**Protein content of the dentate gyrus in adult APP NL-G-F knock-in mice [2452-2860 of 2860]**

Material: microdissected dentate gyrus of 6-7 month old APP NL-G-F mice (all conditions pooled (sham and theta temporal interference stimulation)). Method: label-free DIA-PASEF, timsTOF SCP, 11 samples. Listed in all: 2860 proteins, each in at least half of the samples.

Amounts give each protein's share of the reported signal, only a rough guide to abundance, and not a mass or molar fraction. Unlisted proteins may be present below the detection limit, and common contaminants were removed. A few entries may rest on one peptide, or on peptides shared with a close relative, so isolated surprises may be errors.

rank	symbol	accession	protein	amount (ppm)
2452	Pin1	Q9QUR7	Peptidyl-prolyl cis-trans isomerase NIMA-interacting 1	20
2453	Q9D9H8	Q9D9H8	Mitochondrial protein C2orf69 homolog	20
2454	Nop16	Q9CPT5	Nucleolar protein 16	20
2455	Ahctf1	Q8CJF7	Protein ELYS	20
2456	Sphkap	Q6NSW3	A-kinase anchor protein SPHKAP	20
2457	Npy	P57774	Pro-neuropeptide Y	20
2458	Vps53	Q8CCB4	Vacuolar protein sorting-associated protein 53 homolog	20
2459	Cnnm1	Q0GA42	Metal transporter CNNM1	20
2460	Rras/Rras2	P10833	Ras-related protein R-Ras	20
2461	Mrpl24	Q9CQ06	Large ribosomal subunit protein uL24m	20
2462	Ap3s1	Q9DCR2	AP-3 complex subunit sigma-1	20
2463	Atp6v1g1	Q9CR51	V-type proton ATPase subunit G 1	20
2464	Phf5a	P83870	PHD finger-like domain-containing protein 5A	19
2465	Timm50	Q9D880	Mitochondrial import inner membrane translocase subunit TIM50	19
2466	Fxr1	Q61584	RNA-binding protein FXR1	19
2467	Gmds	Q8K0C9	GDP-mannose 4,6 dehydratase	19
2468	Slc39a12	Q5FWH7	Zinc transporter ZIP12	19
2469	Scamp1	Q8K021	Secretory carrier-associated membrane protein 1	19
2470	Actl6b	Q99MR0	Actin-like protein 6B	19
2471	Tiam1	Q60610	Rho guanine nucleotide exchange factor TIAM1	19
2472	Lamp1	P11438	Lysosome-associated membrane glycoprotein 1	19
2473	Taok2	Q6ZQ29	Serine/threonine-protein kinase TAO2	19
2474	Sipa1l2	Q80TE4	Signal-induced proliferation-associated 1-like protein 2	19
2475	Cdh11	P55288	Cadherin-11	19
2476	P01864	P01864	Ig gamma-2A chain C region secreted form	19
2477	Apba1	B2RUJ5	Amyloid-beta A4 precursor protein-binding family A member 1	19
2478	Poglut1	Q8BYB9	Protein O-glucosyltransferase 1	19
2479	Kcnj4	P52189	Inward rectifier potassium channel 4	19
2480	Ipo4	Q8VI75	Importin-4	19
2481	Gltp	Q9JL62	Glycolipid transfer protein	19
2482	Dnaja3	Q99M87	DnaJ homolog subfamily A member 3, mitochondrial	19
2483	Cpne7	Q0VE82	Copine-7	19
2484	Tsnax	Q9QZE7	Translin-associated protein X	19
2485	Gorasp2	Q99JX3	Golgi reassembly-stacking protein 2	19
2486	Ttn	A2ASS6	Titin	19
2487	Mrpl39	Q9JKF7	Large ribosomal subunit protein mL39	19
2488	Hnrnpul1	Q8VDM6	Heterogeneous nuclear ribonucleoprotein U-like protein 1	19
2489	Entpd2	O55026	Ectonucleoside triphosphate diphosphohydrolase 2	19
2490	Ndel1	Q9ERR1	Nuclear distribution protein nudE-like 1	18
2491	Dhrs1	Q99L04	Dehydrogenase/reductase SDR family member 1	18
2492	Rab31	Q921E2	Ras-related protein Rab-31	18
2493	Smad2/Smad3/Smad9	Q62432	Mothers against decapentaplegic homolog 2	18
2494	Pmm2	Q9Z2M7	Phosphomannomutase 2	18
2495	Cul2	Q9D4H8	Cullin-2	18
2496	Eif3l	Q8QZY1	Eukaryotic translation initiation factor 3 subunit L	18
2497	Srsf4	Q8VE97	Serine/arginine-rich splicing factor 4	18
2498	Tmem109	Q3UBX0	Voltage-gated monoatomic cation channel TMEM109	18
2499	Akap7	O55074	A-kinase anchor protein 7 isoform alpha	18
2500	Tfam	P40630	Transcription factor A, mitochondrial	18
2501	Ppp2r5a	Q6PD03	Serine/threonine-protein phosphatase 2A 56 kDa regulatory subunit alpha isoform	18
2502	Rangap1	P46061	Ran GTPase-activating protein 1	18
2503	Foxk1	P42128	Forkhead box protein K1	18
2504	Fam114a2	Q8VE88	Protein FAM114A2	18
2505	Kcnc1	P15388	Voltage-gated potassium channel KCNC1	18
2506	Clvs2	Q8BG92	Clavesin-2	18
2507	Snrpa1	P57784	U2 small nuclear ribonucleoprotein A'	18
2508	Srr	Q9QZX7	Serine racemase	18
2509	Xrn2	Q9DBR1	5'-3' exoribonuclease 2	18
2510	Arpp21	Q9DCB4	cAMP-regulated phosphoprotein 21	18
2511	Tars2	Q3UQ84	Threonine--tRNA ligase, mitochondrial	18
2512	Cyb5r1	Q9DB73	NADH-cytochrome b5 reductase 1	18
2513	Rab24	P35290	Ras-related protein Rab-24	18
2514	Nit1	Q8VDK1	Deaminated glutathione amidase	17
2515	Osbpl6	Q8BXR9	Oxysterol-binding protein-related protein 6	17
2516	Aamdc	Q8R0P4	Mth938 domain-containing protein	17
2517	Pfdn6	Q03958	Prefoldin subunit 6	17
2518	Chkb	O55229	Choline/ethanolamine kinase	17
2519	Rbfox2/Rbfox1	Q8BP71	RNA binding protein fox-1 homolog 2	17
2520	Tbc1d17	Q8BYH7	TBC1 domain family member 17	17
2521	Dhodh	O35435	Dihydroorotate dehydrogenase (quinone), mitochondrial	17
2522	Trio	Q0KL02	Triple functional domain protein	17
2523	Pex1	Q5BL07	Peroxisomal ATPase PEX1	17
2524	Micu3	Q9CTY5	Calcium uptake protein 3, mitochondrial	17
2525	Araf	P04627	Serine/threonine-protein kinase A-Raf	17
2526	Dner	Q8JZM4	Delta and Notch-like epidermal growth factor-related receptor	17
2527	Sqstm1	Q64337	Sequestosome-1	17
2528	Faf1	P54731	FAS-associated factor 1	17
2529	Cuedc2	Q9CXX9	CUE domain-containing protein 2	17
2530	Ppp6r3	Q922D4	Serine/threonine-protein phosphatase 6 regulatory subunit 3	17
2531	Prpf8	Q99PV0	Pre-mRNA-processing-splicing factor 8	17
2532	Vps29	Q9QZ88	Vacuolar protein sorting-associated protein 29	17
2533	Dnajc3	Q91YW3	DnaJ homolog subfamily C member 3	17
2534	Spata2	Q8K004	Spermatogenesis-associated protein 2	17
2535	Capns2	Q9D7J7	Calpain small subunit 2	17
2536	Kctd4	Q9D7X1	BTB/POZ domain-containing protein KCTD4	17
2537	Slitrk5	Q810B7	SLIT and NTRK-like protein 5	17
2538	Mapk10/Mapk9	Q61831	Mitogen-activated protein kinase 10	17
2539	Gdpgp1	Q3TLS3	GDP-D-glucose phosphorylase 1	17
2540	Mvb12b	Q6KAU4	Multivesicular body subunit 12B	17
2541	Znrd2	P56873	Protein ZNRD2	17
2542	Agfg2	Q80WC7	Arf-GAP domain and FG repeat-containing protein 2	17
2543	Bcr	Q6PAJ1	Breakpoint cluster region protein	17
2544	Tagln2	Q9WVA4	Transgelin-2	17
2545	Oscp1	Q8BHW2	Protein OSCP1	17
2546	Ranbp2	Q9ERU9	E3 SUMO-protein ligase RanBP2	17
2547	Pdxdc1	Q99K01	Pyridoxal-dependent decarboxylase domain-containing protein 1	16
2548	Armc8	Q9DBR3	Armadillo repeat-containing protein 8	16
2549	Cygb	Q9CX80	Cytoglobin	16
2550	Ptma	P26350	Prothymosin alpha	16
2551	Ythdf3/Ythdf2	Q8BYK6	YTH domain-containing family protein 3	16
2552	Smarca5	Q91ZW3	SWI/SNF-related matrix-associated actin-dependent regulator of chromatin subfamily A member 5	16
2553	Iglon5	Q8HW98	IgLON family member 5	16
2554	Lancl2	Q9JJK2	LanC-like protein 2	16
2555	Cic	Q924A2	Protein capicua homolog	16
2556	Eml4	Q3UMY5	Echinoderm microtubule-associated protein-like 4	16
2557	Ctps2	P70303	CTP synthase 2	16
2558	Csk	P41241	Tyrosine-protein kinase CSK	16
2559	Kif3a	P28741	Kinesin-like protein KIF3A	16
2560	Ephb2	P54763	Ephrin type-B receptor 2	16
2561	Sae1	Q9R1T2	SUMO-activating enzyme subunit 1	16
2562	Dbt	P53395	Lipoamide acyltransferase component of branched-chain alpha-keto acid dehydrogenase complex, mitochondrial	16
2563	Ppp2r5b	Q6PD28	Serine/threonine-protein phosphatase 2A 56 kDa regulatory subunit beta isoform	16
2564	Itgb1	P09055	Integrin beta-1	16
2565	Arl3	Q9WUL7	ADP-ribosylation factor-like protein 3	16
2566	Rab27b	Q99P58	Ras-related protein Rab-27B	16
2567	Cyld	Q80TQ2	Ubiquitin carboxyl-terminal hydrolase CYLD	16
2568	Mark3/Mark1	Q03141	MAP/microtubule affinity-regulating kinase 3	16
2569	Mrpl58	Q8R035	Large ribosomal subunit protein mL62	16
2570	Carm1	Q9WVG6	Histone-arginine methyltransferase CARM1	16
2571	Cpt1c	Q8BGD5	Palmitoyl thioesterase CPT1C	16
2572	Drg2	Q9QXB9	Developmentally-regulated GTP-binding protein 2	16
2573	Tmem11	Q8BK08	Transmembrane protein 11, mitochondrial	16
2574	Mta1/Mta2	Q8K4B0	Metastasis-associated protein MTA1	16
2575	Tmeff2	Q9QYM9	Tomoregulin-2	16
2576	Tecr	Q9CY27	Very-long-chain enoyl-CoA reductase	16
2577	Aldh3a2	P47740	Aldehyde dehydrogenase family 3 member A2	16
2578	Wwox	Q91WL8	WW domain-containing oxidoreductase	16
2579	Q8C3W1	Q8C3W1	Uncharacterized protein C1orf198 homolog	16
2580	Fam171a2	A2A699	Protein FAM171A2	16
2581	Irf2bpl	Q8K3X4	Probable E3 ubiquitin-protein ligase IRF2BPL	16
2582	Adam10	O35598	Disintegrin and metalloproteinase domain-containing protein 10	16
2583	Dgkq	Q6P5E8	Diacylglycerol kinase theta	16
2584	Pde12	Q3TIU4	2',5'-phosphodiesterase 12	16
2585	Trhde	Q8K093	Thyrotropin-releasing hormone-degrading ectoenzyme	16
2586	Smarca4	Q3TKT4	SWI/SNF-related matrix-associated actin-dependent regulator of chromatin subfamily A member 4	16
2587	Cope	O89079	Coatomer subunit epsilon	16
2588	Exog	Q8C163	Nuclease EXOG, mitochondrial	15
2589	Rabgap1	A2AWA9	Rab GTPase-activating protein 1	15
2590	Kpna4/Kpna3	O35343	Importin subunit alpha-3	15
2591	Cdkn2aip	Q8BI72	CDKN2A-interacting protein	15
2592	Tppp3	Q9CRB6	Tubulin polymerization-promoting protein family member 3	15
2593	Gnpda1/Gnpda2	O88958	Glucosamine-6-phosphate deaminase 1	15
2594	Mrpl11	Q9CQF0	Large ribosomal subunit protein uL11m	15
2595	Eif4g2	Q62448	Eukaryotic translation initiation factor 4 gamma 2	15
2596	Cdc42bpa	Q3UU96	Serine/threonine-protein kinase MRCK alpha	15
2597	Kcmf1	Q80UY2	E3 ubiquitin-protein ligase KCMF1	15
2598	Ccs	Q9WU84	Copper chaperone for superoxide dismutase	15
2599	Galk1	Q9R0N0	Galactokinase	15
2600	Mrpl18	Q9CQL5	Large ribosomal subunit protein uL18m	15
2601	Abcb10	Q9JI39	ATP-binding cassette sub-family B member 10, mitochondrial	15
2602	Slc30a9	Q5IRJ6	Proton-coupled zinc antiporter SLC30A9, mitochondrial	15
2603	Mrpl4	Q9DCU6	Large ribosomal subunit protein uL4m	15
2604	Cdc40	Q9DC48	Pre-mRNA-processing factor 17	15
2605	Chmp7	Q8R1T1	Charged multivesicular body protein 7	15
2606	Chm	Q9QXG2	Rab proteins geranylgeranyltransferase component A 1	15
2607	Txndc5	Q91W90	Thioredoxin domain-containing protein 5	15
2608	Vldlr	P98156	Very low-density lipoprotein receptor	15
2609	Setd3	Q91WC0	Actin-histidine N-methyltransferase	15
2610	Mtx2	O88441	Metaxin-2	15
2611	Islr2	Q5RKR3	Immunoglobulin superfamily containing leucine-rich repeat protein 2	15
2612	Mmgt1	Q8K273	ER membrane protein complex subunit 5	15
2613	Ranbp9	P69566	Ran-binding protein 9	15
2614	Mtmr2	Q9Z2D1	Phosphatidylinositol-3,5-bisphosphate 3-phosphatase MTMR2	15
2615	Ralgapa1	Q6GYP7	Ral GTPase-activating protein subunit alpha-1	15
2616	Pfdn5	Q9WU28	Prefoldin subunit 5	15
2617	Ntng2	Q8R4F1	Netrin-G2	15
2618	Akt2	Q60823	RAC-beta serine/threonine-protein kinase	15
2619	Tjp1	P39447	Tight junction protein 1	15
2620	Hspa12b	Q9CZJ2	Heat shock 70 kDa protein 12B	15
2621	Dmd	P11531	Dystrophin	15
2622	Fech	P22315	Ferrochelatase, mitochondrial	15
2623	Rab9a	Q9R0M6	Ras-related protein Rab-9A	15
2624	Nit2	Q9JHW2	Omega-amidase NIT2	15
2625	Ctbp2	P56546	C-terminal-binding protein 2	15
2626	Wdr26	Q8C6G8	WD repeat-containing protein 26	15
2627	Myo1d	Q5SYD0	Unconventional myosin-Id	15
2628	Mrps5	Q99N87	Small ribosomal subunit protein uS5m	14
2629	Commd3	Q63829	COMM domain-containing protein 3	14
2630	Tmem43	Q9DBS1	Transmembrane protein 43	14
2631	Hectd3	Q3U487	E3 ubiquitin-protein ligase HECTD3	14
2632	Nedd4	P46935	E3 ubiquitin-protein ligase NEDD4	14
2633	Dars2	Q8BIP0	Aspartate--tRNA ligase, mitochondrial	14
2634	Scamp4	Q9JKV5	Secretory carrier-associated membrane protein 4	14
2635	Mpi	Q924M7	Mannose-6-phosphate isomerase	14
2636	Prxl2a	Q9CYH2	Peroxiredoxin-like 2A	14
2637	Hdac6	Q9Z2V5	Protein deacetylase HDAC6	14
2638	Eif3j1/Eif3j2	Q3UGC7	Eukaryotic translation initiation factor 3 subunit J-A	14
2639	U2af2	P26369	Splicing factor U2AF 65 kDa subunit	14
2640	Ptprj	Q64455	Receptor-type tyrosine-protein phosphatase eta	14
2641	Ap1m1	P35585	AP-1 complex subunit mu-1	14
2642	Emc4	Q9CZX9	ER membrane protein complex subunit 4	14
2643	Galnt17	Q7TT15	Polypeptide N-acetylgalactosaminyltransferase 17	14
2644	Appl2	Q8K3G9	DCC-interacting protein 13-beta	14
2645	Asah1	Q9WV54	Acid ceramidase	14
2646	Prrc2a	Q7TSC1	Protein PRRC2A	14
2647	Atad3a	Q925I1	ATPase family AAA domain-containing protein 3A	14
2648	Mt1	P02802	Metallothionein-1	14
2649	Cr1l	Q64735	Complement component receptor 1-like protein	14
2650	Apoa1	Q00623	Apolipoprotein A-I	14
2651	Fnbp1	Q80TY0	Formin-binding protein 1	14
2652	Asph	Q8BSY0	Aspartyl/asparaginyl beta-hydroxylase	14
2653	Rnmt	Q9D0L8	mRNA cap guanine-N(7) methyltransferase	14
2654	Arhgap35	Q91YM2	Rho GTPase-activating protein 35	14
2655	Ppp6c	Q9CQR6	Serine/threonine-protein phosphatase 6 catalytic subunit	14
2656	Niban2	Q8R1F1	Protein Niban 2	14
2657	Hcn1	O88704	Potassium/sodium hyperpolarization-activated cyclic nucleotide-gated channel 1	14
2658	Mrpl43	Q99N89	Large ribosomal subunit protein mL43	13
2659	Hmox2	O70252	Heme oxygenase 2	13
2660	Inpp1	P49442	Inositol polyphosphate 1-phosphatase	13
2661	Mical3	Q8CJ19	[F-actin]-monooxygenase MICAL3	13
2662	Ltf	P08071	Lactotransferrin	13
2663	Wbp11	Q923D5	WW domain-binding protein 11	13
2664	Usp10	P52479	Ubiquitin carboxyl-terminal hydrolase 10	13
2665	Wasf2	Q8BH43	Actin-binding protein WASF2	13
2666	Ggct	Q9D7X8	Gamma-glutamylcyclotransferase	13
2667	Prrc2b	Q7TPM1	Protein PRRC2B	13
2668	Cyp46a1	Q9WVK8	Cholesterol 24-hydroxylase	13
2669	Sos1	Q62245	Son of sevenless homolog 1	13
2670	Mix23	Q8R3Q6	Protein MIX23	13
2671	Cops5	O35864	COP9 signalosome complex subunit 5	13
2672	F8a1	Q00558	40-kDa huntingtin-associated protein	13
2673	Carhsp1	Q9CR86	Calcium-regulated heat stable protein 1	13
2674	Adgrb1	Q3UHD1	Adhesion G protein-coupled receptor B1	13
2675	Lyrm7	Q9DA03	Complex III assembly factor LYRM7	13
2676	Pdcd4	Q61823	Programmed cell death protein 4	13
2677	Matk	P41242	Megakaryocyte-associated tyrosine-protein kinase	13
2678	Lama1	P19137	Laminin subunit alpha-1	13
2679	C9orf72	Q6DFW0	Guanine nucleotide exchange factor C9orf72 homolog	13
2680	Mrpl57	Q9CQF8	Large ribosomal subunit protein mL63	13
2681	Dip2a	Q8BWT5	Disco-interacting protein 2 homolog A	13
2682	Fahd1	Q8R0F8	Oxaloacetate tautomerase FAHD1, mitochondrial	13
2683	Lrfn4	Q80XU8	Leucine-rich repeat and fibronectin type-III domain-containing protein 4	13
2684	Abcf3	Q8K268	ATP-binding cassette sub-family F member 3	13
2685	Cacng2	O88602	Voltage-dependent calcium channel gamma-2 subunit	13
2686	Ccdc136	Q3TVA9	Coiled-coil domain-containing protein 136	13
2687	Suox	Q8R086	Sulfite oxidase, mitochondrial	13
2688	Efr3a	Q8BG67	Protein EFR3 homolog A	13
2689	Usp39	Q3TIX9	Ubiquitin carboxyl-terminal hydrolase 39	13
2690	Cdh9	P70407	Cadherin-9	13
2691	Smc3	Q9CW03	Structural maintenance of chromosomes protein 3	13
2692	Vps13c	Q8BX70	Intermembrane lipid transfer protein VPS13C	13
2693	Serpina1c	Q00896	Alpha-1-antitrypsin 1-3	13
2694	Cnot2	Q8C5L3	CCR4-NOT transcription complex subunit 2	12
2695	Tsc22d1	P62500	TSC22 domain family protein 1	12
2696	Plppr2	Q8VCY8	Phospholipid phosphatase-related protein type 2	12
2697	B2m	P01887	Beta-2-microglobulin	12
2698	Prodh	Q9WU79	Proline dehydrogenase 1, mitochondrial	12
2699	Cacnb3/Cacnb4/Cacnb1	P54285	Voltage-dependent L-type calcium channel subunit beta-3	12
2700	Ctnnbl1	Q9CWL8	Beta-catenin-like protein 1	12
2701	S100a1	P56565	Protein S100-A1	12
2702	Fyn	P39688	Tyrosine-protein kinase Fyn	12
2703	Elavl4	Q61701	ELAV-like protein 4	12
2704	Hsd17b12	O70503	Very-long-chain 3-oxoacyl-CoA reductase	12
2705	Stxbp3	Q60770	Syntaxin-binding protein 3	12
2706	Opalin	Q7M750	Opalin	12
2707	Cyb5r3	Q9DCN2	NADH-cytochrome b5 reductase 3	12
2708	Dbndd2	Q9CRD4	Dysbindin domain-containing protein 2	12
2709	Mindy2	Q6PDI6	Ubiquitin carboxyl-terminal hydrolase MINDY-2	12
2710	Lrp5/Lrp1	Q91VN0	Low-density lipoprotein receptor-related protein 5	12
2711	Ddx46	Q569Z5	Probable ATP-dependent RNA helicase DDX46	12
2712	Man2c1	Q91W89	Alpha-mannosidase 2C1	12
2713	Pcyox1l	Q8C7K6	Prenylcysteine oxidase 1-like	12
2714	Lman2	Q9DBH5	Vesicular integral-membrane protein VIP36	12
2715	Epha7	Q61772	Ephrin type-A receptor 7	12
2716	Aplp2	Q06335	Amyloid beta precursor like protein 2	12
2717	Thbs4	Q9Z1T2	Thrombospondin-4	12
2718	Dis3	Q9CSH3	Exosome complex exonuclease RRP44	12
2719	Chtop	Q9CY57	Chromatin target of PRMT1 protein	12
2720	Mt2	P02798	Metallothionein-2	12
2721	Scrib	Q80U72	Protein scribble homolog	12
2722	Lsm12	Q9D0R8	Protein LSM12	12
2723	Ubac1	Q8VDI7	Ubiquitin-associated domain-containing protein 1	12
2724	Nmt2	O70311	Glycylpeptide N-tetradecanoyltransferase 2	12
2725	Nxf1	Q99JX7	Nuclear RNA export factor 1	12
2726	Hgh1	Q8C3I8	Protein HGH1 homolog	12
2727	Lrtm2	Q8BGX3	Leucine-rich repeat and transmembrane domain-containing protein 2	12
2728	Sumo1	P63166	Small ubiquitin-related modifier 1	12
2729	Emb	P21995	Embigin	12
2730	Ubr3	Q5U430	E3 ubiquitin-protein ligase UBR3	12
2731	Pde4d	Q01063	3',5'-cyclic-AMP phosphodiesterase 4D	11
2732	Gatad2b	Q8VHR5	Transcriptional repressor p66-beta	11
2733	Mocs3	A2BDX3	Adenylyltransferase and sulfurtransferase MOCS3	11
2734	Avl9	Q80U56	Late secretory pathway protein AVL9 homolog	11
2735	Psme3	P61290	Proteasome activator complex subunit 3	11
2736	Pnkp	Q9JLV6	Bifunctional polynucleotide phosphatase/kinase	11
2737	Znf706	Q9D115	Zinc finger protein 706	11
2738	Cpne5	Q8JZW4	Copine-5	11
2739	Prpf31	Q8CCF0	U4/U6 small nuclear ribonucleoprotein Prp31	11
2740	Sphk2	Q9JIA7	Sphingosine kinase 2	11
2741	Sh3bgrl2	Q8BG73	SH3 domain-binding glutamic acid-rich-like protein 2	11
2742	Lsm8	Q6ZWM4	U6 snRNA-associated Sm-like protein LSm8	11
2743	Cpsf7	Q8BTV2	Cleavage and polyadenylation specificity factor subunit 7	11
2744	Efnb3	O35393	Ephrin-B3	11
2745	Ampd3	O08739	AMP deaminase 3	11
2746	Rgs6	Q9Z2H2	Regulator of G-protein signaling 6	11
2747	Lrp1b	Q9JI18	Low-density lipoprotein receptor-related protein 1B	11
2748	Cacna1a/Cacna1e	P97445	Voltage-dependent P/Q-type calcium channel subunit alpha-1A	11
2749	Fdps	Q920E5	Farnesyl pyrophosphate synthase	11
2750	Brinp1	Q920P3	BMP/retinoic acid-inducible neural-specific protein 1	11
2751	Kyat1	Q8BTY1	Kynurenine--oxoglutarate transaminase 1	11
2752	Rhog	P84096	Rho-related GTP-binding protein RhoG	11
2753	Plgrkt	Q9D3P8	Plasminogen receptor (KT)	11
2754	Il1rap	Q61730	Interleukin-1 receptor accessory protein	11
2755	Snrpb2	Q9CQI7	U2 small nuclear ribonucleoprotein B''	11
2756	Yipf3	Q3UDR8	Protein YIPF3	10
2757	Kcna4	Q61423	Potassium voltage-gated channel subfamily A member 4	10
2758	Itga6	Q61739	Integrin alpha-6	10
2759	Cpd	O89001	Carboxypeptidase D	10
2760	Gabrb3	P63080	Gamma-aminobutyric acid receptor subunit beta-3	10
2761	Supt16h	Q920B9	FACT complex subunit SPT16	10
2762	Snx5	Q9D8U8	Sorting nexin-5	10
2763	Nt5c1a	A3KFX0	Cytosolic 5'-nucleotidase 1A	10
2764	Dock9	Q8BIK4	Dedicator of cytokinesis protein 9	10
2765	Akt3	Q9WUA6	RAC-gamma serine/threonine-protein kinase	10
2766	Pitpnb	P53811	Phosphatidylinositol transfer protein beta isoform	10
2767	Q9CYS6	Q9CYS6	Uncharacterized protein C2orf72 homolog	10
2768	Epn2	Q8CHU3	Epsin-2	10
2769	Clmn	Q8C5W0	Calmin	9.9
2770	Dhrs7	Q9CXR1	Dehydrogenase/reductase SDR family member 7	9.9
2771	Sidt1	Q6AXF6	SID1 transmembrane family member 1	9.9
2772	Mycbp2	Q7TPH6	E3 ubiquitin-protein ligase MYCBP2	9.8
2773	Arhgef9	Q3UTH8	Rho guanine nucleotide exchange factor 9	9.7
2774	Gtpbp1	O08582	GTP-binding protein 1	9.7
2775	Blvrb	Q923D2	Flavin reductase (NADPH)	9.7
2776	Rab12	P35283	Ras-related protein Rab-12	9.6
2777	Uba6	Q8C7R4	Ubiquitin-like modifier-activating enzyme 6	9.6
2778	Snx18	Q91ZR2	Sorting nexin-18	9.6
2779	Gabra4	Q9D6F4	Gamma-aminobutyric acid receptor subunit alpha-4	9.6
2780	Atg2b	Q80XK6	Autophagy-related protein 2 homolog B	9.5
2781	Pak3	Q61036	Serine/threonine-protein kinase PAK 3	9.4
2782	Nlgn1	Q99K10	Neuroligin-1	9.4
2783	Tial1	P70318	Nucleolysin TIAR	9.3
2784	Fam241b	Q9D882	Protein FAM241B	9.3
2785	Sephs1	Q8BH69	Selenide, water dikinase 1	9.3
2786	Ythdf2	Q91YT7	YTH domain-containing family protein 2	9.3
2787	Diaph1	O08808	Protein diaphanous homolog 1	9.2
2788	Ppp1r2	Q9DCL8	Protein phosphatase inhibitor 2	9.2
2789	Hook3	Q8BUK6	Protein Hook homolog 3	9.1
2790	Rbm10	Q99KG3	RNA-binding protein 10	9.1
2791	Cstf1	Q99LC2	Cleavage stimulation factor subunit 1	9.1
2792	Plcg1	Q62077	1-phosphatidylinositol 4,5-bisphosphate phosphodiesterase gamma-1	9.1
2793	Lamp2	P17047	Lysosome-associated membrane glycoprotein 2	8.9
2794	Nrip2	Q9JHR9	Nuclear receptor-interacting protein 2	8.8
2795	Abcf1	Q6P542	ATP-binding cassette sub-family F member 1	8.8
2796	Tgm2	P21981	Protein-glutamine gamma-glutamyltransferase 2	8.8
2797	Naa25	Q8BWZ3	N-alpha-acetyltransferase 25, NatB auxiliary subunit	8.8
2798	Slc30a1	Q60738	Proton-coupled zinc antiporter SLC30A1	8.8
2799	Tubgcp2	Q921G8	Gamma-tubulin complex component 2	8.7
2800	Neurod2	Q62414	Neurogenic differentiation factor 2	8.7
2801	Vps37c	Q8R105	Vacuolar protein sorting-associated protein 37C	8.6
2802	Adcyap1r1	P70205	Pituitary adenylate cyclase-activating polypeptide type I receptor	8.5
2803	Mtss2	Q6P9S0	Protein MTSS 2	8.5
2804	Prkacb	P68181	cAMP-dependent protein kinase catalytic subunit beta	8.5
2805	Ddx3x	Q62167	ATP-dependent RNA helicase DDX3X	8.4
2806	Nudt16	Q6P3D0	U8 snoRNA-decapping enzyme	8.4
2807	Cbl	P22682	E3 ubiquitin-protein ligase CBL	8.2
2808	Rae1	Q8C570	mRNA export factor	8.2
2809	Spire1	Q52KF3	Protein spire homolog 1	8.2
2810	Snx4	Q91YJ2	Sorting nexin-4	8.2
2811	Brox	Q8K2Q7	BRO1 domain-containing protein BROX	8.1
2812	Haghl	Q9DB32	Hydroxyacylglutathione hydrolase-like protein	8
2813	Uckl1	Q91YL3	Uridine-cytidine kinase-like 1	8
2814	Mrpl1	Q99N96	Large ribosomal subunit protein uL1m	8
2815	Smyd5	Q3TYX3	Protein-lysine N-trimethyltransferase SMYD5	8
2816	Vps28	Q9D1C8	Vacuolar protein sorting-associated protein 28 homolog	7.9
2817	Stat1	P42225	Signal transducer and activator of transcription 1	7.9
2818	Gabarapl2	P60521	Gamma-aminobutyric acid receptor-associated protein-like 2	7.9
2819	S100a16	Q9D708	Protein S100-A16	7.9
2820	Mark1	Q8VHJ5	Serine/threonine-protein kinase MARK1	7.8
2821	Mrpl41	Q9CQN7	Large ribosomal subunit protein mL41	7.7
2822	S100a11	P50543	Protein S100-A11	7.6
2823	Arl2	Q9D0J4	ADP-ribosylation factor-like protein 2	7.6
2824	Cd34	Q64314	Hematopoietic progenitor cell antigen CD34	7.4
2825	Dazap1	Q9JII5	DAZ-associated protein 1	7.3
2826	Grm7	Q68ED2	Metabotropic glutamate receptor 7	7.2
2827	Acy1	Q99JW2	Aminoacylase-1	7.1
2828	Pycr2	Q922Q4	Pyrroline-5-carboxylate reductase 2	7
2829	Ubash3b	Q8BGG7	Ubiquitin-associated and SH3 domain-containing protein B	7
2830	Plin3	Q9DBG5	Perilipin-3	7
2831	Amfr	Q9R049	E3 ubiquitin-protein ligase AMFR	7
2832	Prkag2	Q91WG5	5'-AMP-activated protein kinase subunit gamma-2	6.9
2833	Scrn2	Q8VCA8	Secernin-2	6.8
2834	Fry	E9Q8I9	Protein furry homolog	6.7
2835	Arid1a	A2BH40	AT-rich interactive domain-containing protein 1A	6.6
2836	Wnk1/Wnk2	P83741	Serine/threonine-protein kinase WNK1	6.6
2837	Prmt1	Q9JIF0	Protein arginine N-methyltransferase 1	6.5
2838	Scly	Q9JLI6	Selenocysteine lyase	6.5
2839	Zfand2b	Q91X58	AN1-type zinc finger protein 2B	6.5
2840	Rpl37a	P61514	Large ribosomal subunit protein eL43	6.5
2841	Fuom	Q8R2K1	Fucose mutarotase	6.4
2842	Tbc1d5	Q80XQ2	TBC1 domain family member 5	6.3
2843	Isoc2a	P85094	Isochorismatase domain-containing protein 2A	6.3
2844	Tdrkh	Q80VL1	Tudor and KH domain-containing protein	6.3
2845	Mrpl46	Q9EQI8	Large ribosomal subunit protein mL46	6.1
2846	Lrfn2	Q80TG9	Leucine-rich repeat and fibronectin type-III domain-containing protein 2	5.9
2847	Cp	Q61147	Ceruloplasmin	5.9
2848	Stt3b	Q3TDQ1	Dolichyl-diphosphooligosaccharide--protein glycosyltransferase subunit STT3B	5.9
2849	Pik3r2	O08908	Phosphatidylinositol 3-kinase regulatory subunit beta	5.8
2850	Fkbp15	Q6P9Q6	FK506-binding protein 15	5.8
2851	Scp2	P32020	Sterol carrier protein 2	5.8
2852	Cmbl	Q8R1G2	Carboxymethylenebutenolidase homolog	5.8
2853	Lrrc4	Q99PH1	Leucine-rich repeat-containing protein 4	5.7
2854	Zyx	Q62523	Zyxin	5.6
2855	Sorcs2	Q9EPR5	VPS10 domain-containing receptor SorCS2	5.5
2856	Mrps17	Q9CQE3	Small ribosomal subunit protein uS17m	5.5
2857	Epb41	P48193	Protein 4.1	5.3
2858	Flii	Q9JJ28	Protein flightless-1 homolog	5.3
2859	Wdr44	Q6NVE8	WD repeat-containing protein 44	4.4
2860	Rbm15	Q0VBL3	RNA-binding protein 15	3.2